== Death-associated protein kinase 3 (Dapk3), Mus musculus [O54784] ==

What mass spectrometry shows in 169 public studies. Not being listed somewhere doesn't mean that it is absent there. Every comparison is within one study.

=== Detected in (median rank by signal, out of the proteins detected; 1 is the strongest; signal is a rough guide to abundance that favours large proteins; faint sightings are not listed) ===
- thoracic aorta [no. 1300 of 7900 (1 study)]
- aortic root [no. 990 of 2400 (1 study)]
- superior mesenteric artery [no. 1100 of 2400 (1 study)]
- podocytes [no. 2200 of 7400 (1 study)]
- aortic arch [no. 1100 of 1900 (2 studies)]
- B16-F10 cells [no. 2200 of 7400 (1 study)]
- cardiac endothelial cells [no. 1200 of 2100 (1 study)]
- ileum [no. 2100 of 6100 (1 study)]
- aorta [no. 1700 of 4000 (4 studies, 1000 to 2200)]
- kidney glomerulus [no. 2600 of 8800 (1 study)]
- distal colon [no. 2100 of 6000 (1 study)]
- proximal colon [no. 2300 of 5900 (1 study)]
- bEnd.3 cells [no. 2300 of 5300 (2 studies, 1800 to 2800)]
- colon [no. 2900 of 8200 (4 studies, 2800 to 3200)]
- mesangial cells [no. 1900 of 3500 (1 study)]
- embryonic fibroblasts [no. 2600 of 6600 (16 studies, middle half 2200 to 3000)]
- C2C12 cells [no. 2800 of 7200 (1 study)]
- intestinal crypts [no. 2100 of 3800 (2 studies, 1800 to 2300)]
- pericytes [no. 2400 of 5000 (1 study)]
- tenocytes [no. 2700 of 6200 (1 study)]
- glomeruli [no. 3500 of 9700 (1 study)]
- fibroblasts [no. 3200 of 7900 (1 study)]
- RAW264.7 cells [no. 2800 of 5700 (2 studies, 1700 to 3900)]
- subcutaneous adipose tissue [no. 3500 of 8700 (1 study)]
- glomerular endothelial cells [no. 2400 of 4000 (1 study)]
- CGR8 cells [no. 2900 of 6000 (1 study)]
- primary myoblasts [no. 2900 of 6000 (1 study)]
- CLU177 cells [no. 2400 of 4100 (1 study)]
- liver sinusoidal endothelial cells [no. 3100 of 6500 (1 study)]
- striatum [no. 3600 of 8300 (2 studies, 2400 to 4800)]
- brown adipose tissue [no. 3500 of 7900 (1 study)]
- ML-1 cells [no. 3300 of 7000 (1 study)]
- small cell lung cancer cells [no. 3000 of 5700 (1 study)]
- glomerulus [no. 3200 of 6300 (3 studies, 980 to 3600)]
- large intestine [no. 3400 of 7300 (1 study)]
- splenic red pulp macrophages [no. 3200 of 6400 (1 study)]
- visceral adipose tissue [no. 3800 of 8700 (1 study)]
- pancreatic cancer cells [no. 3400 of 7100 (1 study)]
- stomach [no. 3600 of 7700 (3 studies, 3300 to 3600)]
- lung adenocarcinoma cells [no. 3100 of 5500 (1 study)]
- Th2 cells [no. 3600 of 7200 (1 study)]
- MutuDC cells [no. 3400 of 6400 (1 study)]
- head [no. 3200 of 5800 (1 study)]
- small intestine [no. 3500 of 6900 (1 study)]
- NIH-3T3 cells [no. 3500 of 6800 (2 studies, 3300 to 3800)]
- MEF cells [no. 3100 of 5100 (1 study)]
- lung [no. 3600 of 6600 (10 studies, middle half 3000 to 3800)]
- hippocampus [no. 3600 of 6700 (2 studies, 3300 to 4000)]
- immortalized bone marrow-derived macrophages [no. 3200 of 5100 (1 study)]
- naive CD4+ T cells [no. 3000 of 4500 (1 study)]
- spinal cord neural stem cells [no. 3300 of 5400 (1 study)]
- Hepa 1-6 cells [no. 4000 of 7800 (1 study)]
- embryonic stem cells [no. 3600 of 6100 (9 studies, middle half 3500 to 4100)]
- gastric epithelial cells [no. 3000 of 4400 (1 study)]
- spinal cord macrophages [no. 4200 of 8400 (1 study)]
- cardiac outflow tract [no. 3600 of 6200 (1 study)]
- kidney [no. 3800 of 6800 (7 studies, 1800 to 6300)]
- hepatoma cells [no. 4200 of 8600 (1 study)]
- B cells [no. 3600 of 6000 (1 study)]
- posterior presomitic mesoderm [no. 3900 of 7400 (1 study)]
- muscle stem cells [no. 3500 of 5900 (2 studies, 3300 to 3800)]
- heart left ventricle [no. 3300 of 5000 (1 study)]
- anterior presomitic mesoderm [no. 4000 of 7500 (1 study)]
- intestine [no. 4200 of 8000 (1 study)]
- colon epithelial cells [no. 4000 of 7300 (2 studies, 3200 to 4800)]
- somites [no. 4100 of 7500 (1 study)]
- spleen [no. 4200 of 7500 (7 studies, 1800 to 5600)]
- sciatic nerve [no. 4100 of 7100 (2 studies, 4000 to 4200)]
- brain [no. 4200 of 7500 (10 studies, middle half 3900 to 4600)]
- mIMCD3 cells [no. 3600 of 5400 (1 study)]
- brain endothelial cells [no. 3900 of 6400 (2 studies, 3800 to 4100)]
- lung fibroblasts [no. 4200 of 7100 (1 study)]
- LM3 cells [no. 3800 of 5800 (1 study)]
- cardiomyocytes [no. 3800 of 5800 (2 studies, 3700 to 3800)]
- cortical astrocytes [no. 4100 of 6500 (1 study)]
- heart [no. 4000 of 6000 (2 studies, 3400 to 4500)]
- colon epithelium (Mus musculus with Citrobacter rodentium) [no. 4100 of 6300 (1 study)]
- pluripotent stem cells [no. 4300 of 7000 (1 study)]
- thalamus [no. 4900 of 8800 (1 study)]
- mini-oocytes [no. 4100 of 6000 (1 study)]
- diaphragm [no. 4200 of 6100 (1 study)]
- lymph node T cells [no. 4500 of 7000 (1 study)]
- spinal cord stem cell cultures [no. 4700 of 7700 (1 study)]
- CD8+ T cells [no. 4700 of 7700 (3 studies, 4100 to 5100)]
- hypothalamus [no. 4500 of 6800 (2 studies, 4300 to 4700)]
- liver [no. 4700 of 7200 (6 studies, 2400 to 7000)]
- hippocampal neurons [no. 5000 of 8000 (1 study)]
- intestinal epithelial cells [no. 4800 of 7300 (1 study)]
- cultured microglia [no. 4700 of 7000 (1 study)]
- dorsal root ganglion [no. 5000 of 7900 (3 studies, 3200 to 5500)]
- cerebral cortex [no. 5000 of 7600 (2 studies, 4300 to 5800)]
- bone marrow-derived macrophages [no. 5100 of 7800 (1 study)]
- primary neurons [no. 5800 of 9200 (1 study)]

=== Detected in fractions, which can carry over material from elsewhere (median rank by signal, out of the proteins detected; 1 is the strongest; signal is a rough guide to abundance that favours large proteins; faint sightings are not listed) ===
- T-cell blasts, exosomes [no. 680 of 3100 (1 study)]
- C2C12 cells, nucleus [no. 1400 of 5800 (1 study)]
- brain microvessels, microvascular fragments [no. 2300 of 9100 (1 study)]
- lung, nuclear extract [no. 2100 of 7400 (1 study)]
- striatum, synaptosomes [no. 2300 of 7800 (1 study)]

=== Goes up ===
- Compound 27 Elovl1 inhibitor (5 days) vs vehicle, in cytoplasmic fraction of bone marrow cells from INR leukemic mice co-cultured with bone marrow endothelial cells: 1.6x (n=3)
- DSS colitis day 80 vs healthy, in decellularized extracellular matrix of colon from mice: 2x (n=5)
- C. rodentium-attached vs non-attached cells, wild-type infection at 6 dpi, in EpCAM+ colonic epithelial cells sorted from distal colon of C57BL/6 mice: 1.6x (n=3)
- C. rodentium-attached vs non-attached cells, CRM12 infection at 6 dpi, in EpCAM+ colonic epithelial cells sorted from distal colon of C57BL/6 mice: 1.4x (n=3)
- 72 h of epiblast-like cell induction vs untreated, in mouse embryonic stem cells (E14TG2a) differentiated towards epiblast-like cells: 1.5x (n=4)
- 2iL to serum/LIF for 7 days vs 2iL, in mouse E14Tg2a embryonic stem cells: quantified only in SL day 7 (n=3)
- 2i + LIF medium vs serum + LIF medium, in 46C mouse embryonic stem cells: 2.6x (n=2)
- hepatocyte-specific Atg7 knockout vs control, in cytoplasmic fraction of livers from 3-month-old C57BL/6 mice: 2.4x
- hepatocyte Atg7 knockout with p62 S351A vs control, in cytoplasmic fraction of livers from 3-month-old C57BL/6 mice: 2.3x
- zygotene vs leptotene spermatocytes, in sorted male germ cells from mouse testis: 1.7x (n=3)
- cold (5 °C) vs thermoneutral (30 °C), 3 weeks, in subcutaneous white adipose tissue of male C57BL/6J mice: 1.7x (n=5)

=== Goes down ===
- LmnaG609G/G609G progeria (Mmp13+/+) vs wild type, in aortic arch of 10-week-old mice (formalin-fixed, paraffin-embedded): 1.5x (n=5)
- LPS + IL-4 stimulation vs naive, in primary B cells from mouse lymph nodes, activated in culture: 5.6x (n=3)
- activated vs naive, in primary B cells from mouse lymph nodes: 2.4x (n=3)
- LPS and IL-4 (24 h) vs naive, in CD19+ B cells sorted from lymph nodes of adult C57BL/6 mice: 1.9x (n=3)
- TLR9 ligand added vs none, in wild-type B cells stimulated with anti-IgM and anti-CD40, in splenic CD23+ B cells from mice, purified and stimulated in vitro: 1.5x (n=4)
- TLR9 ligand added vs none, in Rock1 knockout B cells stimulated with anti-IgM and anti-CD40, in splenic CD23+ B cells from mice, purified and stimulated in vitro: 1.4x (n=4)
- anti-CD40 (40 h) vs naive, in B cells purified from lymph nodes of adult C57BL/6 mice: 1.8x (n=3)
- anti-CD40 + IL-4 (40 h) vs naive, in B cells purified from lymph nodes of adult C57BL/6 mice: 3.5x (n=3)
- anti-IgM (40 h) vs naive, in B cells purified from lymph nodes of adult C57BL/6 mice: 3.9x (n=3)
- anti-IgM + anti-CD40 (40 h) vs naive, in B cells purified from lymph nodes of adult C57BL/6 mice: 3.3x (n=3); this study has 2 more such comparisons
- wild-type C. rodentium-attached cells (6 dpi) vs uninfected, in EpCAM+ colonic epithelial cells sorted from distal colon of C57BL/6 mice: 1.5x (n=3)
- CRM12 C. rodentium-attached cells (6 dpi) vs uninfected, in EpCAM+ colonic epithelial cells sorted from distal colon of C57BL/6 mice: 1.6x (n=3)
- day 3 vs day 0 of reprogramming, wild-type, in mouse embryonic fibroblasts and early iPSC colonies during reprogramming with Yamanaka factors: 2.4x (n=3)
- day 3 vs day 0 of reprogramming, CYLD-deficient, in mouse embryonic fibroblasts and early iPSC colonies during reprogramming with Yamanaka factors: 2.5x (n=3)
- Kras G12D induction (doxycycline 24 h) vs uninduced, in RNA-crosslinked protein interface fraction (OOPS) of mouse iKras pancreatic ductal adenocarcinoma cells: 2.3x (n=6)
- wild-type Citrobacter rodentium infection vs uninfected, in intestinal epithelial cells isolated from the colon of mice: 1.4x (n=2)
- differentiated enterocyte-like state (Wnt inhibition with IWP-2) vs crypt-like state (Wnt stimulation with CHIR99021), in mini-gut organoids grown from mouse Lgr5+ intestinal stem cells in Matrigel: 1.8x (n=3)
- differentiated (Wnt inhibition, IWP-2) vs crypt-like (Wnt stimulation, CHIR99021), in mini-gut organoids grown in Matrigel from mouse Lgr5+ intestinal stem cells: 1.7x (n=3)
- 4 weeks vs 1 week of age, in kidney of C57BL/6J mice: 1.6x (n=10)
- IgE, IL-4 and IL-33 vs untreated, in cultured primary mouse mast cells: 1.6x (n=4)
- smooth muscle-specific LRP1 knockout vs wild type, in superior mesenteric artery of 14-week-old mice: 1.6x (n=4)
- pathogenic Th2 (TSLP + anti-GITR) vs classical Th2 polarisation, in HDAC1 knockout cells, in in vitro polarised CD4+ T cells from spleen and lymph nodes of mice: 1.6x (n=4)

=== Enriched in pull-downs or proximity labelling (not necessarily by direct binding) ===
- FAM134B1/FAM134B2 complex pull-down vs uninduced control, in BiCAP GFP-trap pull-downs of FAM134B1-Venus fragment complexes from C2C12 myotubes: 2.1x (n=4)

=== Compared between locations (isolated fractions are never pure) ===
- MoVes vs large EVs, in extracellular vesicles from mouse 4T1 breast cancer cells: 6.8x lower (n=3)
- kidney vs brain, in Mus musculus: 1.4x lower (n=2)
- kidney vs liver, ZT4, in Mus musculus nuclear extract: 1.5x higher (n=3)
- kidney vs liver, ZT7, in Mus musculus nuclear extract: 1.6x higher (n=3)
- liver vs brain, in Mus musculus: 2x lower (n=2)
- lung vs liver, ZT7, in Mus musculus nuclear extract: 3.9x higher (n=3)
- lung vs liver, ZT10, in Mus musculus nuclear extract: 2.8x higher (n=3)
- nucleus vs cytosol, in mouse neural stem cells: 1.9x lower (n=4)
- exosomes vs parental cell lysate, in Mus musculus T-cell blasts: quantified only in CD4 exosomes (n=3)
- exosomes vs parental cell lysate, in Mus musculus T-cell blasts: quantified only in CD8 exosomes (n=3)

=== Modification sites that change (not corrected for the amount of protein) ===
- S301 phosphorylation (O54784): HBSS starvation (1 h) vs fed DMEM, in ULK1-re-expressing cells, in ULK1/ULK2 double knockout mouse embryonic fibroblasts: 1.9x lower (n=5)
- S301 phosphorylation (O54784): 4OHT induction of cRAF-ErT2 (2 h) vs non-induced, both with DMSO, in Erk1-knockout, Erk2-null mouse embryonic stem cells expressing analogue-sensitive Erk2 Q103A and inducible cRAF-ErT2: 1.9x higher (n=3)